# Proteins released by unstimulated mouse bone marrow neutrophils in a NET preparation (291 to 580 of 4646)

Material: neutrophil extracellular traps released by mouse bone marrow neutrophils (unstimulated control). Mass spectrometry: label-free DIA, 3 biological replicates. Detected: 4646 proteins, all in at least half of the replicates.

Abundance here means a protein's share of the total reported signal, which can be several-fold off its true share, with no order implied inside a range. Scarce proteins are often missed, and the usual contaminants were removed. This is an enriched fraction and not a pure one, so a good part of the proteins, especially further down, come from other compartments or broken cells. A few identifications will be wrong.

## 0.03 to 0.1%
gene,name,usual_location
Abi1,Abl interactor 1,cytoplasm and nucleus
Acly,ATP-citrate synthase,cytoplasm and cytosol
Ada,Adenosine deaminase,cell membrane and cell junction
Ahcy,Adenosylhomocysteinase,cytoplasm and melanosome
Akr1a1,Aldo-keto reductase family 1 member A1,cytoplasm and cytosol
Alyref,THO complex subunit 4,nucleus and cytoplasm
Anp32a,Acidic leucine-rich nuclear phosphoprotein 32 family member A,nucleus and cytoplasm
Anxa7,Annexin A7,
Arf4/Arf1/Arf5/…,ADP-ribosylation factor 4,Golgi and membrane
Arrb2,Beta-arrestin-2,cytoplasm and nucleus
Atp6v1a,V-type proton ATPase catalytic subunit A,cytoplasm and cytosol
Cct3,T-complex protein 1 subunit gamma,cytoplasm
Cct8,T-complex protein 1 subunit theta,cytoplasm and cytoskeleton
Clta,Clathrin light chain A,cytoplasmic vesicle membrane and membrane
Cmpk1,UMP-CMP kinase,nucleus and cytoplasm
Cmpk2,"UMP-CMP kinase 2, mitochondrial",mitochondrion
Creg1,Protein CREG1,secreted
Ctsd,Cathepsin D,lysosome and melanosome
Cuta,Protein CutA,
Cyba,Cytochrome b-245 light chain,cell membrane
Cyfip2,Cytoplasmic FMR1-interacting protein 2,cytoplasm and nucleus
Ddx39b,Spliceosome RNA helicase Ddx39b,nucleus and cytoplasm
Dynll1,"Dynein light chain 1, cytoplasmic",cytoplasm and cytoskeleton
Efhd2,EF-hand domain-containing protein D2,membrane raft
Eif4a1,Eukaryotic initiation factor 4A-I,cytoplasm and perinuclear region
Eif4b,Eukaryotic translation initiation factor 4B,
Erh,Enhancer of rudimentary homolog,nucleus
Esd,S-formylglutathione hydrolase,cytoplasm and cytoplasmic vesicle
Gart,Trifunctional purine biosynthetic protein adenosine-3,
Gbe1,"1,4-alpha-glucan-branching enzyme",
Gemin5,Gem-associated protein 5,nucleus and nucleoplasm
H1-1,Histone H1.1,nucleus and chromosome
H2az1/H2az2,Histone H2A.Z,nucleus and chromosome
Hnrnpa1,Heterogeneous nuclear ribonucleoprotein A1,nucleus and cytoplasm
Hnrnpab,Heterogeneous nuclear ribonucleoprotein A/B,nucleus and cytoplasm
Hnrnpc,Heterogeneous nuclear ribonucleoproteins C1/C2,nucleus
Hnrnpd,Heterogeneous nuclear ribonucleoprotein D0,nucleus and cytoplasm
Hpcal1,Hippocalcin-like protein 1,membrane
Hprt1,Hypoxanthine-guanine phosphoribosyltransferase,cytoplasm
Hsp90b1,Endoplasmin,endoplasmic reticulum and sarcoplasmic reticulum lumen
Hspa4,Heat shock 70 kDa protein 4,cytoplasm
Hspa5,Endoplasmic reticulum chaperone BiP,endoplasmic reticulum and melanosome
Il36g,Interleukin-36 gamma,cytoplasm and secreted
Ilk,Scaffold protein ILK,cell junction and focal adhesion
Lsm3,U6 snRNA-associated Sm-like protein LSm3,nucleus
Myo1f,Unconventional myosin-If,
Ncl,Nucleolin,nucleus and nucleolus
Nherf1,Na(+)/H(+) exchange regulatory cofactor NHE-RF1,cytoplasm and apical cell membrane
Npepps,Puromycin-sensitive aminopeptidase,cytoplasm and cytosol
Otub1,Ubiquitin thioesterase OTUB1,cytoplasm
Pafah1b2,Platelet-activating factor acetylhydrolase IB subunit alpha2,cytoplasm
Parvg,Gamma-parvin,cell junction and focal adhesion
Pcbp2,Poly(rC)-binding protein 2,nucleus and cytoplasm
Plek,Pleckstrin,
Plin3,Perilipin-3,lipid droplet and endosome membrane
Psma5,Proteasome subunit alpha type-5,cytoplasm and nucleus
Psmb1,Proteasome subunit beta type-1,cytoplasm and nucleus
Psmb4,Proteasome subunit beta type-4,cytoplasm and nucleus
Psmb8,Proteasome subunit beta type-8,cytoplasm and nucleus
Psmc3,26S proteasome regulatory subunit 6A,cytoplasm and nucleus
Psme1,Proteasome activator complex subunit 1,
Ptpa,Serine/threonine-protein phosphatase 2A activator,cytoplasm and nucleus
Rcsd1,CapZ-interacting protein,
Rhog,Rho-related GTP-binding protein RhoG,cell membrane
Rpia,Ribose-5-phosphate isomerase,
Rpl11,Large ribosomal subunit protein uL5,nucleus and nucleolus
Rpl12,Large ribosomal subunit protein uL11,cytoplasm
Rpl18,Large ribosomal subunit protein eL18,cytoplasm and cytosol
Rpl26,Large ribosomal subunit protein uL24,cytoplasm
Rpl27a,Large ribosomal subunit protein uL15,cytoplasm
Rpl34,Large ribosomal subunit protein eL34,cytoplasm and cytosol
Rpl35a,Large ribosomal subunit protein eL33,cytoplasm
Rpl5,Large ribosomal subunit protein uL18,cytoplasm and nucleus
Rplp2,Large ribosomal subunit protein P2,
Rps19,Small ribosomal subunit protein eS19,cytoplasm and nucleus
Rps21,Small ribosomal subunit protein eS21,cytoplasm and cytosol
Rps3,Small ribosomal subunit protein uS3,cytoplasm and nucleus
Rps3a,Small ribosomal subunit protein eS1,cytoplasm and nucleus
Rps5,Small ribosomal subunit protein uS7,cytoplasm and nucleus
Rps9,Small ribosomal subunit protein uS4,cytoplasm and nucleus
Rpsa,Small ribosomal subunit protein uS2,cell membrane and cytoplasm
Set,Protein SET,cytoplasm and cytosol
Sf3b2,Splicing factor 3B subunit 2,nucleus
Shkbp1,SH3KBP1-binding protein 1,lysosome
Snrpd2,Small nuclear ribonucleoprotein Sm D2,cytoplasm and cytosol
Stat1,Signal transducer and activator of transcription 1,cytoplasm and nucleus
Stip1,Stress-induced-phosphoprotein 1,cytoplasm and nucleus
Stmn1,Stathmin,cytoplasm and cytoskeleton
Syncrip,Heterogeneous nuclear ribonucleoprotein Q,nucleus and nucleoplasm
Tcp1,T-complex protein 1 subunit alpha,cytoplasm and cytosol
Thbs1,Thrombospondin-1,secreted and cell surface
Tma7,Translation machinery-associated protein 7,
Txndc17,Thioredoxin domain-containing protein 17,cytoplasm
Txnrd1,"Thioredoxin reductase 1, cytoplasmic",cytoplasm
Uba1y/Uba1,Ubiquitin-like modifier-activating enzyme 1 Y,
Ube2l3,Ubiquitin-conjugating enzyme E2 L3,nucleus and cytoplasm
Ube2n,Ubiquitin-conjugating enzyme E2 N,nucleus and cytoplasm
Ube2v1/Ube2v2,Ubiquitin-conjugating enzyme E2 variant 1,nucleus
Ugp2,UTP--glucose-1-phosphate uridylyltransferase,cytoplasm
Vat1,Synaptic vesicle membrane protein VAT-1 homolog,cytoplasm and mitochondrion
Ywhah,14-3-3 protein eta,cytoplasm

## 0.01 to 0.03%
gene,protein,usual_location
Acp5,Tartrate-resistant acid phosphatase type 5,lysosome
Actc1,"Actin, alpha cardiac muscle 1",cytoplasm and cytoskeleton
Acyp1,Acylphosphatase-1,
Adh5,Alcohol dehydrogenase class-3,cytoplasm
Afg2a,ATPase family gene 2 protein homolog A,cytoplasm and mitochondrion
Ak2,"Adenylate kinase 2, mitochondrial",mitochondrion
Aldh3b1,Aldehyde dehydrogenase family 3 member B1,cell membrane
Aldh9a1,4-trimethylaminobutyraldehyde dehydrogenase,cytoplasm and cytosol
Alox5,Polyunsaturated fatty acid 5-lipoxygenase,cytoplasm and nucleus
Anxa6,Annexin A6,cytoplasm and melanosome
Apbb1ip,Amyloid beta A4 precursor protein-binding family B member 1-interacting protein,cell membrane and cell projection
Apobr,Apolipoprotein B receptor,cell membrane
Arcn1,Coatomer subunit delta,cytoplasm and Golgi
Arhgap1,Rho GTPase-activating protein 1,cytoplasm
Arhgap25,Rho GTPase-activating protein 25,
Arhgef1,Rho guanine nucleotide exchange factor 1,cytoplasm and membrane
Asah1,Acid ceramidase,lysosome and secreted
Atg7,Ubiquitin-like modifier-activating enzyme ATG7,cytoplasm and preautophagosomal structure
Atp6v1b2,"V-type proton ATPase subunit B, brain isoform",apical cell membrane and melanosome
Atp6v1e1,V-type proton ATPase subunit E 1,apical cell membrane and cytoplasmic vesicle
Atp6v1g1,V-type proton ATPase subunit G 1,apical cell membrane
B2m,Beta-2-microglobulin,secreted
Bicra,BRD4-interacting chromatin-remodeling complex-associated protein,nucleus
Blvra,Biliverdin reductase A,cytoplasm and cytosol
Blvrb,Flavin reductase (NADPH),cytoplasm
Ca2,Carbonic anhydrase 2,cytoplasm and cell membrane
Cand1,Cullin-associated NEDD8-dissociated protein 1,cytoplasm and nucleus
Casp6,Caspase-6,cytoplasm and nucleus
Cbl,E3 ubiquitin-protein ligase CBL,cytoplasm and cell membrane
Cbx3,Chromobox protein homolog 3,nucleus
Cct2,T-complex protein 1 subunit beta,cytoplasm
Cct4,T-complex protein 1 subunit delta,cytoplasm and melanosome
Cct5,T-complex protein 1 subunit epsilon,cytoplasm and cytoskeleton
Cct6a,T-complex protein 1 subunit zeta,cytoplasm
Cdc42,Cell division control protein 42 homolog,cell membrane and midbody
Cdv3,Protein CDV3,cytoplasm
Chmp1b1/Chmp1b2,Charged multivesicular body protein 1B1,cytoplasm and cytosol
Ckb,Creatine kinase B-type,cytoplasm and cytosol
Copb2,Coatomer subunit beta',cytoplasm and cytosol
Cope,Coatomer subunit epsilon,cytoplasm and Golgi
Cpne1,Copine-1,nucleus and cytoplasm
Ctsc,Dipeptidyl peptidase 1,lysosome
Cycs,"Cytochrome c, somatic",mitochondrion
Dazap1,DAZ-associated protein 1,cytoplasm and nucleus
Ddt,D-dopachrome decarboxylase,cytoplasm
Dek,Protein DEK,nucleus
Dennd5a,DENN domain-containing protein 5A,Golgi
Dhx9,ATP-dependent RNA helicase A,nucleus and nucleoplasm
Diaph1,Protein diaphanous homolog 1,cell membrane and cell projection
Dnm2,Dynamin-2,cytoplasm and cytoskeleton
Dok3,Docking protein 3,cytoplasm and cell membrane
Ear1,Eosinophil cationic protein 1,cytoplasmic granule
Eef1b,Elongation factor 1-beta,
Ehd1,EH domain-containing protein 1,recycling endosome membrane and early endosome membrane
Eif3a,Eukaryotic translation initiation factor 3 subunit A,cytoplasm and cytoskeleton
Eif3e,Eukaryotic translation initiation factor 3 subunit E,cytoplasm and nucleus
Eif4a3,Eukaryotic initiation factor 4A-III,nucleus and cytoplasm
Eml2,Echinoderm microtubule-associated protein-like 2,cytoplasm and cytoskeleton
Ethe1,"Persulfide dioxygenase ETHE1, mitochondrial",cytoplasm and nucleus
Fam107b,Protein FAM107B,
Fdps,Farnesyl pyrophosphate synthase,cytoplasm
Fus,RNA-binding protein FUS,nucleus
Gars1,Glycine--tRNA ligase,cytoplasm and mitochondrion
Gdi1,Rab GDP dissociation inhibitor alpha,cytoplasm and Golgi
Gm45837,Phosphodiesterase,
Gnai2,Guanine nucleotide-binding protein G(i) subunit alpha-2,cytoplasm and cytoskeleton
Gnb1/Gnb2,Guanine nucleotide-binding protein G(I)/G(S)/G(T) subunit beta-1,
Gosr2,Golgi SNAP receptor complex member 2,Golgi and endoplasmic reticulum
Gsdmd,Gasdermin-D,cytoplasm and cytosol
Gusb,Beta-glucuronidase,lysosome and endoplasmic reticulum
Gys1,"Glycogen [starch] synthase, muscle",
H1-2,Histone H1.2,nucleus and chromosome
Hba-a1,Alpha globin 1,
Hck,Tyrosine-protein kinase HCK,cytoplasmic vesicle and secretory vesicle
Hnrnpa0,Heterogeneous nuclear ribonucleoprotein A0,nucleus
Hnrnph1,Heterogeneous nuclear ribonucleoprotein H,nucleus and nucleoplasm
Hnrnpul2,Heterogeneous nuclear ribonucleoprotein U-like protein 2,nucleus
Ide,Insulin-degrading enzyme,cytoplasm and cytosol
Il16,Pro-interleukin-16,secreted and cytoplasm
Itgb2l,Integrin beta-2-like protein,cell membrane
Khsrp,Far upstream element-binding protein 2,nucleus and cytoplasm
Kpnb1,Importin subunit beta-1,cytoplasm and nucleus
Ldhb,L-lactate dehydrogenase B chain,cytoplasm and mitochondrion
Lims1,LIM and senescent cell antigen-like-containing domain protein 1,cell junction and focal adhesion
Lmnb1,Lamin-B1,nucleus
Lsm4,U6 snRNA-associated Sm-like protein LSm4,nucleus
Lsm8,U6 snRNA-associated Sm-like protein LSm8,nucleus
Macroh2a1,Core histone macro-H2A.1,nucleus and chromosome
Man2b1,Lysosomal alpha-mannosidase,lysosome
Mapk1,Mitogen-activated protein kinase 1,cytoplasm and cytoskeleton
Mapk3,Mitogen-activated protein kinase 3,cytoplasm and nucleus
Mical1,[F-actin]-monooxygenase MICAL1,cytoplasm and cytoskeleton
Naca,"Nascent polypeptide-associated complex subunit alpha, muscle-specific form",cytoplasm and nucleus
Nadk,NAD kinase,
Nme2,Nucleoside diphosphate kinase B,cytoplasm and cell projection
Nono,Non-POU domain-containing octamer-binding protein,nucleus and nucleolus
Npc2,NPC intracellular cholesterol transporter 2,secreted and endoplasmic reticulum
Npm1,Nucleophosmin,nucleus and nucleolus
Nsfl1c,NSFL1 cofactor p47,nucleus and Golgi
Nudt3,Diphosphoinositol polyphosphate phosphohydrolase 1,cytoplasm and nucleus
Ostc,Oligosaccharyltransferase complex subunit OSTC,endoplasmic reticulum and membrane
Pacsin2,Protein kinase C and casein kinase substrate in neurons protein 2,cytoplasm and cytoskeleton
Pafah1b1,Platelet-activating factor acetylhydrolase IB subunit beta,cytoplasm and cytoskeleton
Pak2,Serine/threonine-protein kinase PAK 2,cytoplasm and nucleus
Pcyt1a,Choline-phosphate cytidylyltransferase A,cytoplasm and cytosol
Pdcd10,Programmed cell death protein 10,cytoplasm and Golgi
Pdcd6ip,Programmed cell death 6-interacting protein,cytoplasm and cytosol
Pfkfb2/Pfkfb1/Pfkfb4,"6-phosphofructo-2-kinase/fructose-2,6-bisphosphatase 2",
Pfkfb4,"6-phosphofructo-2-kinase/fructose-2,6-bisphosphatase 4",
Pitpna,Phosphatidylinositol transfer protein alpha isoform,cytoplasm and nucleus
Plcg2,"1-phosphatidylinositol 4,5-bisphosphate phosphodiesterase gamma-2",membrane raft
Pnrc1,Proline-rich nuclear receptor coactivator 1,
Ppib,Peptidyl-prolyl cis-trans isomerase B,endoplasmic reticulum and melanosome
Ppil1,Peptidyl-prolyl cis-trans isomerase-like 1,nucleus
Ppp2cb/Ppp2ca,Serine/threonine-protein phosphatase 2A catalytic subunit beta isoform,cytoplasm and nucleus
Pram1,PML-RARA-regulated adapter molecule 1,
Prkcd,Protein kinase C delta type,cytoplasm and perinuclear region
Psma2,Proteasome subunit alpha type-2,cytoplasm and nucleus
Psma7,Proteasome subunit alpha type-7,cytoplasm and nucleus
Psmb10,Proteasome subunit beta type-10,cytoplasm and nucleus
Psmb7,Proteasome subunit beta type-7,cytoplasm and nucleus
Psmc1,26S proteasome regulatory subunit 4,cytoplasm and nucleus
Psmd1,26S proteasome non-ATPase regulatory subunit 1,
Psmd6,26S proteasome non-ATPase regulatory subunit 6,
Psme2,Proteasome activator complex subunit 2,
Pstpip1,Proline-serine-threonine phosphatase-interacting protein 1,cytoplasm and perinuclear region
Ptbp3,Polypyrimidine tract-binding protein 3,
Ptges3,Prostaglandin E synthase 3,cytoplasm
Rab11b,Ras-related protein Rab-11B,recycling endosome membrane and cytoplasmic vesicle
Rab5c,Ras-related protein Rab-5C,cell membrane and early endosome membrane
Rap1a/Rap1b,Ras-related protein Rap-1A,cell membrane and cell junction
Rbmx,"RNA-binding motif protein, X chromosome",nucleus
Rpl10,Large ribosomal subunit protein uL16,cytoplasm
Rpl10a,Large ribosomal subunit protein uL1,cytoplasm
Rpl13,Large ribosomal subunit protein eL13,cytoplasm
Rpl17,Large ribosomal subunit protein uL22,cytoplasm
Rpl18a,Large ribosomal subunit protein eL20,cytoplasm
Rpl23,Large ribosomal subunit protein uL14,cytoplasm
Rpl23a,Large ribosomal subunit protein uL23,cytoplasm and nucleus
Rpl31,Large ribosomal subunit protein eL31,cytoplasm
Rpl35,Large ribosomal subunit protein uL29,cytoplasm
Rpl36,Large ribosomal subunit protein eL36,cytoplasm and cytosol
Rpl4,Large ribosomal subunit protein uL4,cytoplasm
Rps11,Small ribosomal subunit protein uS17,cytoplasm and nucleus
Rps12,Small ribosomal subunit protein eS12,nucleus and nucleolus
Rps16,Small ribosomal subunit protein uS9,cytoplasm and nucleus
Rps20,Small ribosomal subunit protein uS10,cytoplasm
Rps7,Small ribosomal subunit protein eS7,cytoplasm and cytoskeleton
Rps8,Small ribosomal subunit protein eS8,cytoplasm and membrane
Rsu1,Ras suppressor protein 1,
Ruvbl2,RuvB-like 2,nucleus and nucleoplasm
Sarnp,SAP domain-containing ribonucleoprotein,nucleus
Sars1,"Serine--tRNA ligase, cytoplasmic",cytoplasm and nucleus
Selenbp1,Methanethiol oxidase,nucleus and cytoplasm
Sf3b3,Splicing factor 3B subunit 3,nucleus
Sf3b6,Splicing factor 3B subunit 6,nucleus
Sh3bgrl,Adapter Sh3bgrl,cytoplasm and cytosol
Sh3kbp1,SH3 domain-containing kinase-binding protein 1,cytoplasm and cytoskeleton
Skap2,Src kinase-associated phosphoprotein 2,cytoplasm
Slc2a3,"Solute carrier family 2, facilitated glucose transporter member 3",cell membrane and perikaryon
Slk,STE20-like serine/threonine-protein kinase,cytoplasm
Snd1,Staphylococcal nuclease domain-containing protein 1,cytoplasm and nucleus
Snrnp70,U1 small nuclear ribonucleoprotein 70 kDa,nucleus and nucleoplasm
Snx18,Sorting nexin-18,endomembrane system and endosome membrane
Sptan1,"Spectrin alpha chain, non-erythrocytic 1",cytoplasm and cytoskeleton
Sptbn1,"Spectrin beta chain, non-erythrocytic 1",cytoplasm and cytoskeleton
Sptlc1,Serine palmitoyltransferase 1,endoplasmic reticulum
Srm,Spermidine synthase,
Srsf2,Serine/arginine-rich splicing factor 2,nucleus and nucleoplasm
Srsf6,Serine/arginine-rich splicing factor 6,nucleus
Stap1,Signal-transducing adaptor protein 1,nucleus and cytoplasm
Stxbp2,Syntaxin-binding protein 2,
Tardbp,TAR DNA-binding protein 43,nucleus and cytoplasm
Tbcb,Tubulin-folding cofactor B,cytoplasm and cytoskeleton
Tcea1,Transcription elongation factor A protein 1,nucleus
Tmod3,Tropomodulin-3,cytoplasm and cytoskeleton
Tnfaip8l2,Tumor necrosis factor alpha-induced protein 8-like protein 2,cytoplasm and nucleus
Tpm1,Tropomyosin alpha-1 chain,cytoplasm and cytoskeleton
Trim28,Transcription intermediary factor 1-beta,nucleus
Ttr,Transthyretin,secreted
Twf2,Twinfilin-2,cytoplasm and cytoskeleton
Ube2i,SUMO-conjugating enzyme UBC9,nucleus and cytoplasm
Usp5,Ubiquitin carboxyl-terminal hydrolase 5,cytoplasm and stress granule
Vav1,Proto-oncogene vav,
Vps29,Vacuolar protein sorting-associated protein 29,cytoplasm and membrane
Vta1,Vacuolar protein sorting-associated protein VTA1 homolog,cytoplasm and endosome membrane
Wasf2,Actin-binding protein WASF2,cytoplasm and cytoskeleton
Wipf1,WAS/WASL-interacting protein family member 1,cytoplasmic vesicle and cytoplasm
Zfp207,Zinc finger protein 207,